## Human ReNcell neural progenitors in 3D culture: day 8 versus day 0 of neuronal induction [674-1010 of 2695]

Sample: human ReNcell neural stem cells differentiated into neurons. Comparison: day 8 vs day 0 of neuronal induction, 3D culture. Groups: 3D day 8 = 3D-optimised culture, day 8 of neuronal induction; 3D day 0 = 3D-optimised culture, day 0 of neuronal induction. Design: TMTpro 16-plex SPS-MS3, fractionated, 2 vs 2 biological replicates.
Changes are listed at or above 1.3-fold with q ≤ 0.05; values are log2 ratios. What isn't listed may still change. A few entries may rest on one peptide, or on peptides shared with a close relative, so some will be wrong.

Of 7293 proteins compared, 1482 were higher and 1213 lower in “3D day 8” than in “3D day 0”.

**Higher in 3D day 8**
- ARMH4 [Q86TY3] — +1.2, 2/2 agree, q=0.01
- ARRDC1 [Q8N5I2] — +1.2, 2/2 agree, q=0.02
- PELI2 [Q9HAT8] — +1.2, 2/2 agree, q=0.04
- GAA [P10253] — +1.2, 2/2 agree, q=0.01
- LEFTY2 [O00292] — +1.2, 2/2 agree, q=0.01
- RHBDF1 [Q96CC6] — +1.2, 2/2 agree, q=0.02
- BBS5 [Q8N3I7] — +1.2, 2/2 agree, q=0.01
- SRGAP3 [O43295] — +1.2, 2/2 agree, q=0.01
- GDAP1 [Q8TB36] — +1.2, 2/2 agree, q=0.01
- ENDOD1 [O94919] — +1.1, 2/2 agree, q=0.02
- TAOK3 [Q9H2K8] — +1.1, 2/2 agree, q=0.01
- GALC [P54803] — +1.1, 2/2 agree, q=0.01
- KHK [P50053] — +1.1, 2/2 agree, q=0.04
- HECTD4 [Q9Y4D8] — +1.1, 2/2 agree, q=0.01
- TMT1B [Q6UX53] — +1.1, 2/2 agree, q=0.01
- MX1 [P20591] — +1.1, 2/2 agree, q=0.02
- BLTP2 [Q14667] — +1.1, 2/2 agree, q=0.02
- IQGAP2 [Q13576] — +1.1, 2/2 agree, q=0.01
- MDN1 [Q9NU22] — +1.1, 2/2 agree, q=0.01
- AP3B2 [Q13367] — +1.1, 2/2 agree, q=0.01
- AGT [P01019] — +1.1, 2/2 agree, q=0.01
- DAPK1 [P53355] — +1.1, 2/2 agree, q=0.01
- PHKA2 [P46019] — +1.1, 2/2 agree, q=0.01
- DEPDC5 [O75140] — +1.1, 2/2 agree, q=0.01
- CST3 [P01034] — +1.1, 2/2 agree, q=0.02
- ZBTB20 [Q9HC78] — +1.1, 2/2 agree, q=0.01
- TRIM47 [Q96LD4] — +1.1, 2/2 agree, q=0.01
- PTPRA [P18433] — +1.1, 2/2 agree, q=0.01
- KLHL26 [Q53HC5] — +1.1, 2/2 agree, q=0.01
- GAL3ST4 [Q96RP7] — +1.1, 2/2 agree, q=0.02
- PPM1L [Q5SGD2] — +1.1, 2/2 agree, q=0.01
- DIP2C [Q9Y2E4] — +1.1, 2/2 agree, q=0.01
- CNRIP1 [Q96F85] — +1.1, 2/2 agree, q=0.03
- NNT [Q13423] — +1.1, 2/2 agree, q=0.01
- FN1 [P02751] — +1.1, 2/2 agree, q=0.01
- ABCA13 [Q86UQ4] — +1.1, 2/2 agree, q=0.02
- GNAI2 [P04899] — +1.1, 2/2 agree, q=0.01
- CDC42EP4 [Q9H3Q1] — +1.1, 2/2 agree, q=0.02
- PCDH10 [Q9P2E7] — +1.1, 2/2 agree, q=0.04
- PALMD [Q9NP74] — +1.1, 2/2 agree, q=0.03
- NSMF [Q6X4W1] — +1.1, 2/2 agree, q=0.01
- GUSB [P08236] — +1.1, 2/2 agree, q=0.01
- SLC25A25 [Q6KCM7] — +1.1, 2/2 agree, q=0.01
- PRSS23 [O95084] — +1.1, 2/2 agree, q=0.01
- TMEM205 [Q6UW68] — +1.1, 2/2 agree, q=0.01
- GPSM2 [P81274] — +1.1, 2/2 agree, q=0.01
- MELTF [P08582] — +1.1, 2/2 agree, q=0.01
- ARSD [P51689] — +1.1, 2/2 agree, q=0.01
- TRIM16 [O95361] — +1.1, 2/2 agree, q=0.01
- GLB1 [P16278] — +1.1, 2/2 agree, q=0.01
- PDGFRB [P09619] — +1.1, 2/2 agree, q=0.02
- CERS1 [P27544] — +1.1, 2/2 agree, q=0.01
- PLGRKT [Q9HBL7] — +1.1, 2/2 agree, q=0.01
- PXYLP1 [Q8TE99] — +1.1, 2/2 agree, q=0.01
- FAM169A [Q9Y6X4] — +1.1, 2/2 agree, q=0.02
- LRP1 [Q07954] — +1.1, 2/2 agree, q=0.01
- SLC25A20 [O43772] — +1.1, 2/2 agree, q=0.01
- CIT [O14578] — +1.1, 2/2 agree, q=0.01
- NIPSNAP3A [Q9UFN0] — +1.1, 2/2 agree, q=0.01
- ELMO1 [Q92556] — +1.1, 2/2 agree, q=0.01
- TCP11L2 [Q8N4U5] — +1.1, 2/2 agree, q=0.01
- GJA1 [P17302] — +1.1, 2/2 agree, q=0.01
- PLCB1 [Q9NQ66] — +1.1, 2/2 agree, q=0.01
- MUTYH [Q9UIF7] — +1.1, 2/2 agree, q=0.01
- NAGLU [P54802] — +1.1, 2/2 agree, q=0.01
- TSPAN6 [O43657] — +1.1, 2/2 agree, q=0.02
- GPC6 [Q9Y625] — +1.1, 2/2 agree, q=0.01
- ENTPD5 [O75356] — +1.1, 2/2 agree, q=0.01
- OCLN [Q16625] — +1.1, 2/2 agree, q=0.03
- GPR89B [P0CG08] — +1.1, 2/2 agree, q=0.01
- CNEP1R1 [Q8N9A8] — +1.1, 2/2 agree, q=0.01
- PLXDC2 [Q6UX71] — +1.1, 2/2 agree, q=0.02
- CARMIL1 [Q5VZK9] — +1.1, 2/2 agree, q=0.01
- TUBB4A [P04350] — +1.1, 2/2 agree, q=0.02
- ACADS [P16219] — +1.1, 2/2 agree, q=0.02
- HACD3 [Q9P035] — +1.1, 2/2 agree, q=0.01
- RAB8B [Q92930] — +1.1, 2/2 agree, q=0.01
- IRF4 [Q15306] — +1.1, 2/2 agree, q=0.02
- ATP1B1 [P05026] — +1.1, 2/2 agree, q=0.01
- SBF2 [Q86WG5] — +1.1, 2/2 agree, q=0.01
- POMGNT2 [Q8NAT1] — +1.0, 2/2 agree, q=0.01
- PECR [Q9BY49] — +1.0, 2/2 agree, q=0.02
- GGH [Q92820] — +1.0, 2/2 agree, q=0.03
- DHTKD1 [Q96HY7] — +1.0, 2/2 agree, q=0.01
- COMT [P21964] — +1.0, 2/2 agree, q=0.01
- IGSF3 [O75054] — +1.0, 2/2 agree, q=0.02
- NADK2 [Q4G0N4] — +1.0, 2/2 agree, q=0.01
- DIPK1B [Q5VUD6] — +1.0, 2/2 agree, q=0.03
- GYG1 [P46976] — +1.0, 2/2 agree, q=0.01
- DNAJC5 [Q9H3Z4] — +1.0, 2/2 agree, q=0.02
- PON1 [P27169] — +1.0, 2/2 agree, q=0.01
- RNASET2 [O00584] — +1.0, 2/2 agree, q=0.02
- CHID1 [Q9BWS9] — +1.0, 2/2 agree, q=0.01
- GFAP [P14136] — +1.0, 2/2 agree, q=0.01
- DLL3 [Q9NYJ7] — +1.0, 2/2 agree, q=0.02
- GALK1 [P51570] — +1.0, 2/2 agree, q=0.01
- DNAJB2 [P25686] — +1.0, 2/2 agree, q=0.01
- CACFD1 [Q9UGQ2] — +1.0, 2/2 agree, q=0.01
- NEDD4L [Q96PU5] — +1.0, 2/2 agree, q=0.01
- TANGO2 [Q6ICL3] — +1.0, 2/2 agree, q=0.03
- ENTPD1 [P49961] — +1.0, 2/2 agree, q=0.01
- JAKMIP2 [Q96AA8] — +1.0, 2/2 agree, q=0.01
- LRRN2 [O75325] — +1.0, 2/2 agree, q=0.02
- ALAD [P13716] — +1.0, 2/2 agree, q=0.04
- PNPLA8 [Q9NP80] — +1.0, 2/2 agree, q=0.01
- PRXL2A [Q9BRX8] — +1.0, 2/2 agree, q=0.01
- NEO1 [Q92859] — +1.0, 2/2 agree, q=0.01
- CNTN2 [Q02246] — +1.0, 2/2 agree, q=0.02
- RAP2A [P10114] — +1.0, 2/2 agree, q=0.02
- FBXO2 [Q9UK22] — +1.0, 2/2 agree, q=0.02
- SCARB2 [Q14108] — +1.0, 2/2 agree, q=0.02
- BCKDHB [P21953] — +1.0, 2/2 agree, q=0.01
- FUCA2 [Q9BTY2] — +1.0, 2/2 agree, q=0.01
- PCOLCE2 [Q9UKZ9] — +1.0, 2/2 agree, q=0.01
- EFNB1 [P98172] — +1.0, 2/2 agree, q=0.02
- COL4A2 [P08572] — +1.0, 2/2 agree, q=0.03
- PON2 [Q15165] — +1.0, 2/2 agree, q=0.01
- CYRIA [Q9H0Q0] — +1.0, 2/2 agree, q=0.01
- SLC16A2 [P36021] — +1.0, 2/2 agree, q=0.01
- NIPSNAP2 [O75323] — +1.0, 2/2 agree, q=0.01
- GRIK2 [Q13002] — +1.0, 2/2 agree, q=0.02
- GSTM3 [P21266] — +1.0, 2/2 agree, q=0.01
- SCCPDH [Q8NBX0] — +1.0, 2/2 agree, q=0.03
- HNMT [P50135] — +1.0, 2/2 agree, q=0.01
- MEGF10 [Q96KG7] — +1.0, 2/2 agree, q=0.01
- SFXN1 [Q9H9B4] — +1.0, 2/2 agree, q=0.01
- MTMR11 [A4FU01] — +1.0, 2/2 agree, q=0.04
- PLXNB1 [O43157] — +1.0, 2/2 agree, q=0.01
- SCN9A [Q15858] — +1.0, 2/2 agree, q=0.01
- ERLIN2 [O94905] — +1.0, 2/2 agree, q=0.01
- PRKG1 [Q13976] — +1.0, 2/2 agree, q=0.02
- SLC67A1 [Q96BI1] — +1.0, 2/2 agree, q=0.01
- EPHA7 [Q15375] — +1.0, 2/2 agree, q=0.01
- PRR36 [Q9H6K5] — +1.0, 2/2 agree, q=0.03
- JAM2 [P57087] — +1.0, 2/2 agree, q=0.01
- NKAP [Q8N5F7] — +1.0, 2/2 agree, q=0.03
- PIK3CG [P48736] — +1.0, 2/2 agree, q=0.01
- SLC6A9 [P48067] — +1.0, 2/2 agree, q=0.01
- SPARCL1 [Q14515] — +1.0, 2/2 agree, q=0.02
- RIGI [O95786] — +1.0, 2/2 agree, q=0.01
- SLC25A46 [Q96AG3] — +1.0, 2/2 agree, q=0.01
- TMTC4 [Q5T4D3] — +1.0, 2/2 agree, q=0.02
- YES1 [P07947] — +1.0, 2/2 agree, q=0.01
- MOSPD2 [Q8NHP6] — +1.0, 2/2 agree, q=0.01
- RAB11FIP5 [Q9BXF6] — +1.0, 2/2 agree, q=0.01
- C4A [P0C0L4] — +1.0, 2/2 agree, q=0.01
- DPY19L3 [Q6ZPD9] — +1.0, 2/2 agree, q=0.02
- GNAZ [P19086] — +1.0, 2/2 agree, q=0.02
- ARL8A [Q96BM9] — +1.0, 2/2 agree, q=0.02
- PLSCR3 [Q9NRY6] — +1.0, 2/2 agree, q=0.02
- ADGRG1 [Q9Y653] — +1.0, 2/2 agree, q=0.02
- RUFY3 [Q7L099] — +1.0, 2/2 agree, q=0.01
- CYB5R1 [Q9UHQ9] — +1.0, 2/2 agree, q=0.01
- AHCYL2 [Q96HN2] — +1.0, 2/2 agree, q=0.02
- PDE3A [Q14432] — +1.0, 2/2 agree, q=0.01
- ALDH7A1 [P49419] — +1.0, 2/2 agree, q=0.01
- AP5M1 [Q9H0R1] — +1.0, 2/2 agree, q=0.01
- DTNA [Q9Y4J8] — +1.0, 2/2 agree, q=0.02
- MVB12B [Q9H7P6] — +1.0, 2/2 agree, q=0.01
- BCAM [P50895] — +1.0, 2/2 agree, q=0.01
- TM7SF2 [O76062] — +1.0, 2/2 agree, q=0.01
- RRAS2 [P62070] — +1.0, 2/2 agree, q=0.01
- DGLUCY [Q7Z3D6] — +1.0, 2/2 agree, q=0.01
- GALNT16 [Q8N428] — +1.0, 2/2 agree, q=0.02
- NAXD [Q8IW45] — +1.0, 2/2 agree, q=0.01
- DCXR [Q7Z4W1] — +1.0, 2/2 agree, q=0.01
- BBS9 [Q3SYG4] — +1.0, 2/2 agree, q=0.01
- MAP3K5 [Q99683] — +0.9, 2/2 agree, q=0.01

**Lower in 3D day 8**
- RRP9 [O43818] — -0.9, 2/2 agree, q=0.04
- SYF2 [O95926] — -0.9, 2/2 agree, q=0.01
- FADS1 [O60427] — -0.9, 2/2 agree, q=0.02
- PSMG1 [O95456] — -0.9, 2/2 agree, q=0.01
- DRAP1 [Q14919] — -0.9, 2/2 agree, q=0.01
- CXXC5 [Q7LFL8] — -0.9, 2/2 agree, q=0.02
- RRP7A [Q9Y3A4] — -0.9, 2/2 agree, q=0.02
- YBX1 [P67809] — -0.8, 2/2 agree, q=0.02
- ILF3 [Q12906] — -0.8, 2/2 agree, q=0.01
- DOT1L [Q8TEK3] — -0.8, 2/2 agree, q=0.01
- BYSL [Q13895] — -0.8, 2/2 agree, q=0.01
- BCL7B [Q9BQE9] — -0.8, 2/2 agree, q=0.02
- SAAL1 [Q96ER3] — -0.8, 2/2 agree, q=0.01
- FANCD2 [Q9BXW9] — -0.8, 2/2 agree, q=0.02
- SUMO3 [P55854] — -0.8, 2/2 agree, q=0.04
- NAAA [Q02083] — -0.8, 2/2 agree, q=0.02
- MRPL42 [Q9Y6G3] — -0.8, 2/2 agree, q=0.01
- POP7 [O75817] — -0.8, 2/2 agree, q=0.03
- NOPCHAP1 [Q8N5I9] — -0.8, 2/2 agree, q=0.01
- MED15 [Q96RN5] — -0.8, 2/2 agree, q=0.01
- STK17A [Q9UEE5] — -0.8, 2/2 agree, q=0.02
- MEA1 [Q16626] — -0.8, 2/2 agree, q=0.01
- BAZ1A [Q9NRL2] — -0.8, 2/2 agree, q=0.01
- FIP1L1 [Q6UN15] — -0.8, 2/2 agree, q=0.01
- IGF2R [P11717] — -0.8, 2/2 agree, q=0.01
- NCOA3 [Q9Y6Q9] — -0.8, 2/2 agree, q=0.04
- NUP153 [P49790] — -0.8, 2/2 agree, q=0.02
- GTF2F1 [P35269] — -0.8, 2/2 agree, q=0.02
- LRP8 [Q14114] — -0.8, 2/2 agree, q=0.01
- IRF2BP2 [Q7Z5L9] — -0.8, 2/2 agree, q=0.02
- PPP1R14B [Q96C90] — -0.8, 2/2 agree, q=0.05
- TMEM126B [Q8IUX1] — -0.8, 2/2 agree, q=0.01
- LBR [Q14739] — -0.8, 2/2 agree, q=0.02
- PCNP [Q8WW12] — -0.8, 2/2 agree, q=0.01
- HGSNAT [Q68CP4] — -0.8, 2/2 agree, q=0.04
- WDR43 [Q15061] — -0.8, 2/2 agree, q=0.02
- PDCD5 [O14737] — -0.8, 2/2 agree, q=0.04
- AMD1 [P17707] — -0.8, 2/2 agree, q=0.03
- TBC1D1 [Q86TI0] — -0.8, 2/2 agree, q=0.02
- THUMPD1 [Q9NXG2] — -0.8, 2/2 agree, q=0.02
- EXOSC2 [Q13868] — -0.8, 2/2 agree, q=0.04
- KIF15 [Q9NS87] — -0.8, 2/2 agree, q=0.01
- STX6 [O43752] — -0.8, 2/2 agree, q=0.02
- UBAP2 [Q5T6F2] — -0.8, 2/2 agree, q=0.02
- C9orf78 [Q9NZ63] — -0.8, 2/2 agree, q=0.03
- EBNA1BP2 [Q99848] — -0.8, 2/2 agree, q=0.01
- RRP1B [Q14684] — -0.8, 2/2 agree, q=0.01
- GTF2E2 [P29084] — -0.8, 2/2 agree, q=0.01
- MRPS33 [Q9Y291] — -0.8, 2/2 agree, q=0.01
- TFB2M [Q9H5Q4] — -0.8, 2/2 agree, q=0.02
- RAMAC [Q9BTL3] — -0.8, 2/2 agree, q=0.01
- EXOSC10 [Q01780] — -0.8, 2/2 agree, q=0.01
- INTS9 [Q9NV88] — -0.8, 2/2 agree, q=0.02
- BCCIP [Q9P287] — -0.8, 2/2 agree, q=0.01
- ATF7 [P17544] — -0.8, 2/2 agree, q=0.02
- SMC4 [Q9NTJ3] — -0.8, 2/2 agree, q=0.01
- PET100 [P0DJ07] — -0.8, 2/2 agree, q=0.01
- WDR74 [Q6RFH5] — -0.8, 2/2 agree, q=0.01
- ATXN2L [Q8WWM7] — -0.8, 2/2 agree, q=0.01
- EEF2K [O00418] — -0.8, 2/2 agree, q=0.04
- LZTS2 [Q9BRK4] — -0.8, 2/2 agree, q=0.01
- NOA1 [Q8NC60] — -0.8, 2/2 agree, q=0.02
- BCAT1 [P54687] — -0.8, 2/2 agree, q=0.01
- LIG1 [P18858] — -0.8, 2/2 agree, q=0.02
- TAF3 [Q5VWG9] — -0.8, 2/2 agree, q=0.01
- CDCA8 [Q53HL2] — -0.8, 2/2 agree, q=0.01
- SUGP1 [Q8IWZ8] — -0.8, 2/2 agree, q=0.01
- MAML2 [Q8IZL2] — -0.8, 2/2 agree, q=0.02
- POLE [Q07864] — -0.8, 2/2 agree, q=0.01
- GTPBP10 [A4D1E9] — -0.8, 2/2 agree, q=0.01
- CGREF1 [Q99674] — -0.8, 2/2 agree, q=0.01
- IRF2BPL [Q9H1B7] — -0.8, 2/2 agree, q=0.01
- MTAP [Q13126] — -0.8, 2/2 agree, q=0.01
- TCOF1 [Q13428] — -0.8, 2/2 agree, q=0.01
- KMT2D [O14686] — -0.8, 2/2 agree, q=0.02
- BOD1 [Q96IK1] — -0.8, 2/2 agree, q=0.01
- NIFK [Q9BYG3] — -0.8, 2/2 agree, q=0.01
- PFDN2 [Q9UHV9] — -0.8, 2/2 agree, q=0.01
- TMA16 [Q96EY4] — -0.8, 2/2 agree, q=0.01
- AURKAIP1 [Q9NWT8] — -0.8, 2/2 agree, q=0.02
- OGFOD1 [Q8N543] — -0.8, 2/2 agree, q=0.01
- DDX42 [Q86XP3] — -0.8, 2/2 agree, q=0.01
- AFAP1 [Q8N556] — -0.8, 2/2 agree, q=0.01
- UBE2K [P61086] — -0.8, 2/2 agree, q=0.04
- CMSS1 [Q9BQ75] — -0.8, 2/2 agree, q=0.01
- DNMT1 [P26358] — -0.8, 2/2 agree, q=0.01
- PRMT1 [Q99873] — -0.8, 2/2 agree, q=0.01
- EIF4H [Q15056] — -0.8, 2/2 agree, q=0.01
- TBC1D4 [O60343] — -0.8, 2/2 agree, q=0.02
- CAPS [Q13938] — -0.8, 2/2 agree, q=0.01
- NAA25 [Q14CX7] — -0.8, 2/2 agree, q=0.02
- TBL1XR1 [Q9BZK7] — -0.8, 2/2 agree, q=0.02
- KRI1 [Q8N9T8] — -0.8, 2/2 agree, q=0.01
- RPAP3 [Q9H6T3] — -0.8, 2/2 agree, q=0.01
- RPP40 [O75818] — -0.8, 2/2 agree, q=0.01
- ZNF207 [O43670] — -0.8, 2/2 agree, q=0.01
- POLR3F [Q9H1D9] — -0.8, 2/2 agree, q=0.02
- SERPINB9 [P50453] — -0.8, 2/2 agree, q=0.05
- MPHOSPH10 [O00566] — -0.8, 2/2 agree, q=0.01
- NOLC1 [Q14978] — -0.8, 2/2 agree, q=0.01
- TMPO [P42166] — -0.8, 2/2 agree, q=0.01
- SNW1 [Q13573] — -0.8, 2/2 agree, q=0.01
- PFDN1 [O60925] — -0.8, 2/2 agree, q=0.01
- TMED3 [Q9Y3Q3] — -0.8, 2/2 agree, q=0.01
- ESF1 [Q9H501] — -0.8, 2/2 agree, q=0.01
- WLS [Q5T9L3] — -0.8, 2/2 agree, q=0.04
- WIPF1 [O43516] — -0.8, 2/2 agree, q=0.04
- UBAP2L [Q14157] — -0.8, 2/2 agree, q=0.01
- CSTF3 [Q12996] — -0.8, 2/2 agree, q=0.01
- API5 [Q9BZZ5] — -0.8, 2/2 agree, q=0.01
- ZNF281 [Q9Y2X9] — -0.8, 2/2 agree, q=0.01
- GADD45A [P24522] — -0.8, 2/2 agree, q=0.03
- MRTO4 [Q9UKD2] — -0.8, 2/2 agree, q=0.01
- PAXIP1 [Q6ZW49] — -0.8, 2/2 agree, q=0.01
- STEEP1 [Q9H5V9] — -0.8, 2/2 agree, q=0.05
- ATF7IP [Q6VMQ6] — -0.8, 2/2 agree, q=0.01
- KIAA1143 [Q96AT1] — -0.8, 2/2 agree, q=0.02
- DUS1L [Q6P1R4] — -0.8, 2/2 agree, q=0.01
- LDHA [P00338] — -0.8, 2/2 agree, q=0.01
- WAC [Q9BTA9] — -0.8, 2/2 agree, q=0.01
- RPS15 [P62841] — -0.8, 2/2 agree, q=0.01
- APIP [Q96GX9] — -0.8, 2/2 agree, q=0.01
- SNRPC [P09234] — -0.8, 2/2 agree, q=0.01
- RBBP7 [Q16576] — -0.8, 2/2 agree, q=0.01
- NME1 [P15531] — -0.8, 2/2 agree, q=0.01
- EIF4E [P06730] — -0.8, 2/2 agree, q=0.01
- CEBPZ [Q03701] — -0.8, 2/2 agree, q=0.01
- GMPS [P49915] — -0.8, 2/2 agree, q=0.01
- PHAX [Q9H814] — -0.8, 2/2 agree, q=0.02
- SERPINF1 [P36955] — -0.8, 2/2 agree, q=0.01
- METTL5 [Q9NRN9] — -0.8, 2/2 agree, q=0.02
- AHCTF1 [Q8WYP5] — -0.8, 2/2 agree, q=0.01
- ECE1 [P42892] — -0.8, 2/2 agree, q=0.01
- LSM7 [Q9UK45] — -0.8, 2/2 agree, q=0.01
- ERI1 [Q8IV48] — -0.8, 2/2 agree, q=0.01
- GNL2 [Q13823] — -0.8, 2/2 agree, q=0.01
- MYL12B [O14950] — -0.8, 2/2 agree, q=0.01
- ZC3H4 [Q9UPT8] — -0.8, 2/2 agree, q=0.01
- ALKBH2 [Q6NS38] — -0.8, 2/2 agree, q=0.02
- PFDN5 [Q99471] — -0.8, 2/2 agree, q=0.01
- ZBTB10 [Q96DT7] — -0.7, 2/2 agree, q=0.01
- SINHCAF [Q9NP50] — -0.7, 2/2 agree, q=0.01
- HNRNPD [Q14103] — -0.7, 2/2 agree, q=0.01
- CFAP298 [P57076] — -0.7, 2/2 agree, q=0.01
- ADI1 [Q9BV57] — -0.7, 2/2 agree, q=0.03
- ADGRE5 [P48960] — -0.7, 2/2 agree, q=0.04
- NUDC [Q9Y266] — -0.7, 2/2 agree, q=0.01
- POLR2D [O15514] — -0.7, 2/2 agree, q=0.05
- PUM3 [Q15397] — -0.7, 2/2 agree, q=0.01
- DNTTIP2 [Q5QJE6] — -0.7, 2/2 agree, q=0.01
- SRP9 [P49458] — -0.7, 2/2 agree, q=0.01
- SMAP2 [Q8WU79] — -0.7, 2/2 agree, q=0.01
- SPAG5 [Q96R06] — -0.7, 2/2 agree, q=0.04
- HELZ2 [Q9BYK8] — -0.7, 2/2 agree, q=0.03
- ZMAT2 [Q96NC0] — -0.7, 2/2 agree, q=0.02
- SDC1 [P18827] — -0.7, 2/2 agree, q=0.05
- RIF1 [Q5UIP0] — -0.7, 2/2 agree, q=0.01
- CAPRIN1 [Q14444] — -0.7, 2/2 agree, q=0.02
- KLF16 [Q9BXK1] — -0.7, 2/2 agree, q=0.01
- EEF1B2 [P24534] — -0.7, 2/2 agree, q=0.01
- C9orf40 [Q8IXQ3] — -0.7, 2/2 agree, q=0.01
- WDR89 [Q96FK6] — -0.7, 2/2 agree, q=0.02
- CDR2 [Q01850] — -0.7, 2/2 agree, q=0.02
- RPP25L [Q8N5L8] — -0.7, 2/2 agree, q=0.02
- POM121 [Q96HA1] — -0.7, 2/2 agree, q=0.01
- DIAPH1 [O60610] — -0.7, 2/2 agree, q=0.01
- DNA2 [P51530] — -0.7, 2/2 agree, q=0.04
- DAZAP1 [Q96EP5] — -0.7, 2/2 agree, q=0.01
- ZC3H15 [Q8WU90] — -0.7, 2/2 agree, q=0.01